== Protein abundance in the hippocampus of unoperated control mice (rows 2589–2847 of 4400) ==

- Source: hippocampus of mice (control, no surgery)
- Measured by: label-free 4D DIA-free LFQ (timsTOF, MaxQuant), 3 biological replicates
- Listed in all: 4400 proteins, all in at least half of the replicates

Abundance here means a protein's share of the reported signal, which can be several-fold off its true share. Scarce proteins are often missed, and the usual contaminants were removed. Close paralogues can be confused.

2589. Ptprn – Receptor-type tyrosine-protein phosphatase-like N | 27 ppm
2590. Lypla1 – Acyl-protein thioesterase 1 | 27 ppm
2591. Hopx – Homeodomain-only protein | 27 ppm
2592. Mboat7 – Membrane-bound acylglycerophosphatidylinositol O-acyltransferase MBOAT7 | 27 ppm
2593. Pick1 – PRKCA-binding protein | 27 ppm
2594. Nmt2 – Glycylpeptide N-tetradecanoyltransferase 2 | 27 ppm
2595. Aldh3b1 – Aldehyde dehydrogenase family 3 member B1 | 27 ppm
2596. Brox – BRO1 domain-containing protein BROX | 27 ppm
2597. Apc – Adenomatous polyposis coli protein | 27 ppm
2598. Nrbp1 – Nuclear receptor-binding protein | 27 ppm
2599. Ero1a – ERO1-like protein alpha | 27 ppm
2600. Fgb – Fibrinogen beta chain | 27 ppm
2601. Taco1 – Translational activator of cytochrome c oxidase 1 | 27 ppm
2602. Gba2 – Non-lysosomal glucosylceramidase | 27 ppm
2603. Oxsr1 – Serine/threonine-protein kinase OSR1 | 27 ppm
2604. Supt5h – Transcription elongation factor SPT5 | 27 ppm
2605. Zer1 – Protein zer-1 homolog | 27 ppm
2606. Cirbp – Cold-inducible RNA-binding protein | 27 ppm
2607. Msi2 – RNA-binding protein Musashi homolog 2 | 27 ppm
2608. Dtymk – Thymidylate kinase | 27 ppm
2609. Chd4 – Chromodomain-helicase-DNA-binding protein 4 | 27 ppm
2610. Bzw2 – eIF5-mimic protein 1 | 26 ppm
2611. Bles03 – UPF0696 protein C11orf68 homolog | 26 ppm
2612. Rbp1 – Retinol-binding protein 1 | 26 ppm
2613. Adcy8 – Adenylate cyclase type 8 | 26 ppm
2614. Asah1 – Acid ceramidase | 26 ppm
2615. Kcnj10 – ATP-sensitive inward rectifier potassium channel 10 | 26 ppm
2616. Gnb4 – Guanine nucleotide-binding protein subunit beta-4 | 26 ppm
2617. Zyx – Zyxin | 26 ppm
2618. Lgi2 – Leucine-rich repeat LGI family member 2 | 26 ppm
2619. Arpp19 – cAMP-regulated phosphoprotein 19 | 26 ppm
2620. Cpeb3 – Cytoplasmic polyadenylation element-binding protein 3 | 26 ppm
2621. Nova1 – RNA-binding protein Nova-1 | 26 ppm
2622. Rab11fip2 – Rab11 family-interacting protein 2 | 26 ppm
2623. Oxsm – 3-oxoacyl-[acyl-carrier-protein] synthase, mitochondrial | 26 ppm
2624. Habp4 – Intracellular hyaluronan-binding protein 4 | 26 ppm
2625. Elp3 – Elongator complex protein 3 | 26 ppm
2626. Clcn3 – H(+)/Cl(-) exchange transporter 3 | 26 ppm
2627. Rab27b – Ras-related protein Rab-27B | 26 ppm
2628. Limd2 – LIM domain-containing protein 2 | 26 ppm
2629. Lman2 – Vesicular integral-membrane protein VIP36 | 26 ppm
2630. Reps2 – RalBP1-associated Eps domain-containing protein 2 | 26 ppm
2631. Rbm25 – RNA-binding protein 25 | 26 ppm
2632. Cacng3 – Voltage-dependent calcium channel gamma-3 subunit | 26 ppm
2633. Smu1 – WD40 repeat-containing protein SMU1 | 26 ppm
2634. Ptn – Pleiotrophin | 26 ppm
2635. Isoc1 – Isochorismatase domain-containing protein 1 | 26 ppm
2636. Gga1 – ADP-ribosylation factor-binding protein GGA1 | 26 ppm
2637. Cfap418 – Cilia- and flagella-associated protein 418 | 26 ppm
2638. Ccar1 – Cell division cycle and apoptosis regulator protein 1 | 26 ppm
2639. Clpb – Mitochondrial disaggregase | 26 ppm
2640. Snu13 – NHP2-like protein 1 | 26 ppm
2641. Sorl1 – Sortilin-related receptor | 26 ppm
2642. Eif3g – Eukaryotic translation initiation factor 3 subunit G | 26 ppm
2643. Hectd1 – E3 ubiquitin-protein ligase HECTD1 | 26 ppm
2644. Acsl4 – Long-chain-fatty-acid--CoA ligase 4 | 26 ppm
2645. Ptprt – Receptor-type tyrosine-protein phosphatase T | 26 ppm
2646. Tanc1 – Protein TANC1 | 26 ppm
2647. Fmr1 – Fragile X messenger ribonucleoprotein 1 | 26 ppm
2648. Sel1l – Protein sel-1 homolog 1 | 26 ppm
2649. Pdcd10 – Programmed cell death protein 10 | 26 ppm
2650. Arhgef25 – Rho guanine nucleotide exchange factor 25 | 26 ppm
2651. Kcnj3 – G protein-activated inward rectifier potassium channel 1 | 26 ppm
2652. Slc4a7 – Sodium bicarbonate cotransporter 3 | 26 ppm
2653. Eif3k – Eukaryotic translation initiation factor 3 subunit K | 25 ppm
2654. Mycbp2 – E3 ubiquitin-protein ligase MYCBP2 | 25 ppm
2655. Gfra2 – GDNF family receptor alpha-2 | 25 ppm
2656. Elmod1 – ELMO domain-containing protein 1 | 25 ppm
2657. Reep2 – Receptor expression-enhancing protein 2 | 25 ppm
2658. Plcd1 – 1-phosphatidylinositol 4,5-bisphosphate phosphodiesterase delta-1 | 25 ppm
2659. Rps29 – Small ribosomal subunit protein uS14 | 25 ppm
2660. Dis3l2 – DIS3-like exonuclease 2 | 25 ppm
2661. Slc7a8 – Large neutral amino acids transporter small subunit 2 | 25 ppm
2662. Cfap36 – Cilia- and flagella-associated protein 36 | 25 ppm
2663. Ralbp1 – RalA-binding protein 1 | 25 ppm
2664. Slmap – Sarcolemmal membrane-associated protein | 25 ppm
2665. Kif5a – Kinesin heavy chain isoform 5A | 25 ppm
2666. Seh1l – Nucleoporin SEH1 | 25 ppm
2667. Akap10 – A-kinase anchor protein 10, mitochondrial | 25 ppm
2668. Supv3l1 – ATP-dependent RNA helicase SUPV3L1, mitochondrial | 25 ppm
2669. Pptc7 – Protein phosphatase PTC7 homolog | 25 ppm
2670. Emb – Embigin | 25 ppm
2671. Kcnq2 – Potassium voltage-gated channel subfamily KQT member 2 | 25 ppm
2672. Exoc6 – Exocyst complex component 6 | 25 ppm
2673. Pank4 – 4'-phosphopantetheine phosphatase | 25 ppm
2674. Aplp1 – Amyloid beta precursor like protein 1 | 25 ppm
2675. Fbll1 – RNA 2'-O-methyltransferase FBLL1 | 25 ppm
2676. Nucks1 – Nuclear ubiquitous casein and cyclin-dependent kinase substrate 1 | 25 ppm
2677. Ccz1 – Vacuolar fusion protein CCZ1 homolog | 25 ppm
2678. Ogfr – Opioid growth factor receptor | 25 ppm
2679. Oscp1 – Protein OSCP1 | 25 ppm
2680. Chn1 – N-chimaerin | 25 ppm
2681. Kif1b – Kinesin-like protein KIF1B | 25 ppm
2682. Flii – Protein flightless-1 homolog | 25 ppm
2683. Stxbp3 – Syntaxin-binding protein 3 | 25 ppm
2684. Ndufaf3 – NADH dehydrogenase [ubiquinone] 1 alpha subcomplex assembly factor 3 | 25 ppm
2685. Kiaa1549 – UPF0606 protein KIAA1549 | 25 ppm
2686. Urod – Uroporphyrinogen decarboxylase | 25 ppm
2687. Vbp1 – Prefoldin subunit 3 | 25 ppm
2688. Dab2ip – Disabled homolog 2-interacting protein | 25 ppm
2689. Tubgcp2 – Gamma-tubulin complex component 2 | 25 ppm
2690. Cpsf7 – Cleavage and polyadenylation specificity factor subunit 7 | 25 ppm
2691. Mrpl13 – Large ribosomal subunit protein uL13m | 25 ppm
2692. Prex2 – Phosphatidylinositol 3,4,5-trisphosphate-dependent Rac exchanger 2 protein | 25 ppm
2693. Arhgef6 – Rho guanine nucleotide exchange factor 6 | 25 ppm
2694. Evl – Ena/VASP-like protein | 24 ppm
2695. Homer3 – Homer protein homolog 3 | 24 ppm
2696. Tkfc – Triokinase/FMN cyclase | 24 ppm
2697. Fbl – rRNA 2'-O-methyltransferase fibrillarin | 24 ppm
2698. Sqstm1 – Sequestosome-1 | 24 ppm
2699. Naa10 – N-alpha-acetyltransferase 10 | 24 ppm
2700. Abcf1 – ATP-binding cassette sub-family F member 1 | 24 ppm
2701. Znrd2 – Protein ZNRD2 | 24 ppm
2702. Dnajb1 – DnaJ homolog subfamily B member 1 | 24 ppm
2703. Syt17 – Synaptotagmin-17 | 24 ppm
2704. Arvcf – Splicing regulator ARVCF | 24 ppm
2705. Cc2d1a – Coiled-coil and C2 domain-containing protein 1A | 24 ppm
2706. Osbpl2 – Oxysterol-binding protein-related protein 2 | 24 ppm
2707. Dhrs7b – Dehydrogenase/reductase SDR family member 7B | 24 ppm
2708. Nherf2 – Na(+)/H(+) exchange regulatory cofactor NHE-RF2 | 24 ppm
2709. Atpaf1 – ATP synthase mitochondrial F1 complex assembly factor 1 | 24 ppm
2710. Tbk1 – Serine/threonine-protein kinase TBK1 | 24 ppm
2711. Dnajc3 – DnaJ homolog subfamily C member 3 | 24 ppm
2712. Acads – Short-chain specific acyl-CoA dehydrogenase, mitochondrial | 24 ppm
2713. Brcc3 – Lys-63-specific deubiquitinase BRCC36 | 24 ppm
2714. Arhgef9 – Rho guanine nucleotide exchange factor 9 | 24 ppm
2715. Wdr11 – WD repeat-containing protein 11 | 24 ppm
2716. Trappc9 – Trafficking protein particle complex subunit 9 | 24 ppm
2717. Map7 – Ensconsin | 24 ppm
2718. Gpcpd1 – Glycerophosphocholine phosphodiesterase GPCPD1 | 24 ppm
2719. Acan – Aggrecan core protein | 24 ppm
2720. Sbds – Ribosome maturation protein SBDS | 24 ppm
2721. Prrc2a – Protein PRRC2A | 24 ppm
2722. Bckdha – 2-oxoisovalerate dehydrogenase subunit alpha, mitochondrial | 24 ppm
2723. Ccdc127 – Coiled-coil domain-containing protein 127 | 24 ppm
2724. Wdr82 – WD repeat-containing protein 82 | 24 ppm
2725. Prkaa1 – 5'-AMP-activated protein kinase catalytic subunit alpha-1 | 24 ppm
2726. Ube3c – Ubiquitin-protein ligase E3C | 24 ppm
2727. Coa7 – Cytochrome c oxidase assembly factor 7 | 24 ppm
2728. Dhx57 – Putative ATP-dependent RNA helicase DHX57 | 24 ppm
2729. Atp5f1e – ATP synthase F(1) complex subunit epsilon, mitochondrial | 24 ppm
2730. Rundc3a – RUN domain-containing protein 3A | 24 ppm
2731. Cnnm2 – Metal transporter CNNM2 | 24 ppm
2732. Ubxn1 – UBX domain-containing protein 1 | 24 ppm
2733. Skic8 – Superkiller complex protein 8 | 24 ppm
2734. Scyl2 – SCY1-like protein 2 | 24 ppm
2735. Agpat3 – 1-acyl-sn-glycerol-3-phosphate acyltransferase gamma | 24 ppm
2736. Prpf31 – U4/U6 small nuclear ribonucleoprotein Prp31 | 23 ppm
2737. Trim46 – Tripartite motif-containing protein 46 | 23 ppm
2738. Stx16 – Syntaxin-16 | 23 ppm
2739. Tagln2 – Transgelin-2 | 23 ppm
2740. Fhl2 – Four and a half LIM domains protein 2 | 23 ppm
2741. Cdc42se2 – CDC42 small effector protein 2 | 23 ppm
2742. Drg1 – Developmentally-regulated GTP-binding protein 1 | 23 ppm
2743. Gabarapl1 – Gamma-aminobutyric acid receptor-associated protein-like 1 | 23 ppm
2744. Eif5b – Eukaryotic translation initiation factor 5B | 23 ppm
2745. Abl2 – Tyrosine-protein kinase ABL2 | 23 ppm
2746. Pcdhga4 – Protocadherin gamma-A4 | 23 ppm
2747. Trpv2 – Transient receptor potential cation channel subfamily V member 2 | 23 ppm
2748. Snrpg – Small nuclear ribonucleoprotein G | 23 ppm
2749. Als2 – Alsin | 23 ppm
2750. Top1 – DNA topoisomerase 1 | 23 ppm
2751. Baz1b – Tyrosine-protein kinase BAZ1B | 23 ppm
2752. Ube2d2/Ube2d3 – Ubiquitin-conjugating enzyme E2 D2 | 23 ppm
2753. Hccs – Holocytochrome c-type synthase | 23 ppm
2754. Vars2 – Valine--tRNA ligase, mitochondrial | 23 ppm
2755. Eri3 – ERI1 exoribonuclease 3 | 23 ppm
2756. Raly – RNA-binding protein Raly | 23 ppm
2757. Ide – Insulin-degrading enzyme | 23 ppm
2758. Bola1 – BolA-like protein 1 | 23 ppm
2759. Vps26c – Vacuolar protein sorting-associated protein 26C | 23 ppm
2760. Adgrb3 – Adhesion G protein-coupled receptor B3 | 23 ppm
2761. Chchd4 – Mitochondrial intermembrane space import and assembly protein 40 | 23 ppm
2762. Man2c1 – Alpha-mannosidase 2C1 | 23 ppm
2763. Tomm40l – Mitochondrial import receptor subunit TOM40B | 23 ppm
2764. Flad1 – FAD synthase | 23 ppm
2765. Cul4a – Cullin-4A | 23 ppm
2766. Ubl4a – Ubiquitin-like protein 4A | 23 ppm
2767. Pik3c3 – Phosphatidylinositol 3-kinase catalytic subunit type 3 | 23 ppm
2768. Nme3 – Nucleoside diphosphate kinase 3 | 23 ppm
2769. Atl2 – Atlastin-2 | 23 ppm
2770. Dpp7 – Dipeptidyl peptidase 2 | 23 ppm
2771. Sec23ip – SEC23-interacting protein | 23 ppm
2772. Dhx36 – ATP-dependent DNA/RNA helicase DHX36 | 23 ppm
2773. Eml4 – Echinoderm microtubule-associated protein-like 4 | 23 ppm
2774. Borcs5 – BLOC-1-related complex subunit 5 | 23 ppm
2775. Gfpt1 – Glutamine--fructose-6-phosphate aminotransferase [isomerizing] 1 | 23 ppm
2776. Slc30a9 – Proton-coupled zinc antiporter SLC30A9, mitochondrial | 23 ppm
2777. Cdc42ep4 – Cdc42 effector protein 4 | 23 ppm
2778. Dmxl1 – DmX-like protein 1 | 23 ppm
2779. C1qa – Complement C1q subcomponent subunit A | 23 ppm
2780. Smyd5 – Protein-lysine N-trimethyltransferase SMYD5 | 23 ppm
2781. Ppm1b – Protein phosphatase 1B | 23 ppm
2782. Smap – Small acidic protein | 23 ppm
2783. Mia3 – Transport and Golgi organization protein 1 homolog | 23 ppm
2784. Bpgm – Bisphosphoglycerate mutase | 23 ppm
2785. Tmem33 – Transmembrane protein 33 | 23 ppm
2786. Lnpep – Leucyl-cystinyl aminopeptidase | 23 ppm
2787. Znf638 – Zinc finger protein 638 | 22 ppm
2788. Adck1 – AarF domain-containing protein kinase 1 | 22 ppm
2789. Dgke – Diacylglycerol kinase epsilon | 22 ppm
2790. Atg5 – Autophagy protein 5 | 22 ppm
2791. Fgg – Fibrinogen gamma chain | 22 ppm
2792. Wnk1 – Serine/threonine-protein kinase WNK1 | 22 ppm
2793. Mogs – Mannosyl-oligosaccharide glucosidase | 22 ppm
2794. Tacc1 – Transforming acidic coiled-coil-containing protein 1 | 22 ppm
2795. Chkb – Choline/ethanolamine kinase | 22 ppm
2796. Nid1 – Nidogen-1 | 22 ppm
2797. Mtmr7 – Phosphatidylinositol-3-phosphate phosphatase MTMR7 | 22 ppm
2798. Grik2 – Glutamate receptor ionotropic, kainate 2 | 22 ppm
2799. Abraxas2 – BRISC complex subunit Abraxas 2 | 22 ppm
2800. Gmds – GDP-mannose 4,6 dehydratase | 22 ppm
2801. Pmpcb – Mitochondrial-processing peptidase subunit beta | 22 ppm
2802. Vps33a – Vacuolar protein sorting-associated protein 33A | 22 ppm
2803. Fkbp15 – FK506-binding protein 15 | 22 ppm
2804. C2cd4c – C2 calcium-dependent domain-containing protein 4C | 22 ppm
2805. Apba1 – Amyloid-beta A4 precursor protein-binding family A member 1 | 22 ppm
2806. Itfg1 – T-cell immunomodulatory protein | 22 ppm
2807. Gprc5b – G-protein coupled receptor family C group 5 member B | 22 ppm
2808. Snx30 – Sorting nexin-30 | 22 ppm
2809. Acbd3 – Golgi resident protein GCP60 | 22 ppm
2810. Marchf5 – E3 ubiquitin-protein ligase MARCHF5 | 22 ppm
2811. Snrpf – Small nuclear ribonucleoprotein F | 22 ppm
2812. Tubg1 – Tubulin gamma-1 chain | 22 ppm
2813. Kcna4 – Potassium voltage-gated channel subfamily A member 4 | 22 ppm
2814. Heatr5b – HEAT repeat-containing protein 5B | 22 ppm
2815. Coq6 – Ubiquinone biosynthesis monooxygenase COQ6, mitochondrial | 22 ppm
2816. Pgbd5 – PiggyBac transposable element-derived protein 5 | 22 ppm
2817. Abhd10 – Palmitoyl-protein thioesterase ABHD10, mitochondrial | 22 ppm
2818. Nt5c3a – Cytosolic 5'-nucleotidase 3A | 22 ppm
2819. Rmnd1 – Required for meiotic nuclear division protein 1 homolog | 22 ppm
2820. Ca1 – Carbonic anhydrase 1 | 22 ppm
2821. Tcp11l1 – T-complex protein 11-like protein 1 | 22 ppm
2822. Rab2b – Ras-related protein Rab-2B | 22 ppm
2823. Katnb1 – Katanin p80 WD40 repeat-containing subunit B1 | 22 ppm
2824. Myo9a – Unconventional myosin-IXa | 22 ppm
2825. Mark4 – MAP/microtubule affinity-regulating kinase 4 | 22 ppm
2826. Lman1 – Protein ERGIC-53 | 22 ppm
2827. Spcs2 – Signal peptidase complex subunit 2 | 22 ppm
2828. Pbdc1 – Protein PBDC1 | 22 ppm
2829. Rab30 – Ras-related protein Rab-30 | 22 ppm
2830. Folh1 – Glutamate carboxypeptidase 2 | 22 ppm
2831. Znf326 – DBIRD complex subunit ZNF326 | 22 ppm
2832. Slc7a11 – Cystine/glutamate transporter | 21 ppm
2833. Rasgrf2 – Ras-specific guanine nucleotide-releasing factor 2 | 21 ppm
2834. Vipas39 – Spermatogenesis-defective protein 39 homolog | 21 ppm
2835. Mmab – Corrinoid adenosyltransferase MMAB | 21 ppm
2836. Mios – GATOR2 complex protein MIOS | 21 ppm
2837. Zfyve1 – Zinc finger FYVE domain-containing protein 1 | 21 ppm
2838. Mlycd – Malonyl-CoA decarboxylase, mitochondrial | 21 ppm
2839. Wdr26 – WD repeat-containing protein 26 | 21 ppm
2840. Ptcd3 – Small ribosomal subunit protein mS39 | 21 ppm
2841. Rras – Ras-related protein R-Ras | 21 ppm
2842. Inpp5j – Phosphatidylinositol 4,5-bisphosphate 5-phosphatase A | 21 ppm
2843. Nt5c2 – Cytosolic purine 5'-nucleotidase | 21 ppm
2844. Gjc3 – Gap junction gamma-3 protein | 21 ppm
2845. Fam91a1 – Protein FAM91A1 | 21 ppm
2846. Pip5k1a – Phosphatidylinositol 4-phosphate 5-kinase type-1 alpha | 21 ppm
2847. Snrk – SNF-related serine/threonine-protein kinase | 21 ppm